**Pseudomonas aeruginosa SPOR domain-containing protein (PA5037) [Q9HUD4]**

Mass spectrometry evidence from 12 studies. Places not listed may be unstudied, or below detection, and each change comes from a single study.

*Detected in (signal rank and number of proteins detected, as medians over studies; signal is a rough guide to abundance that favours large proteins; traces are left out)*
• cultured cells (Pseudomonas aeruginosa with Pseudomonas phage WCHPA-P1)	rank 320 of 3400 (1 study)
• cultured cells	rank 650 of 2800 (9 studies, middle half 560 to 820)
• cultured cells (Pseudomonas aeruginosa with Pseudomonas phage phiKZ)	rank 770 of 3000 (2 studies, 690 to 840)
• intracellular in epithelial cells (Pseudomonas aeruginosa with Homo sapiens)	rank 1200 of 4200 (1 study)

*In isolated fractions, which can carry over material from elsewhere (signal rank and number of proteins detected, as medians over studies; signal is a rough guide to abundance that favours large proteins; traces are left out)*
• cultured cells, extracellular vesicles	rank 200 of 1800 (1 study)

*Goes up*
• Pseudomonas aeruginosa clinical isolate LESB58 grown in cation-adjusted Mueller-Hinton broth; carbenicillin (4 h) vs untreated 4 h control: 2.9-fold (n=4)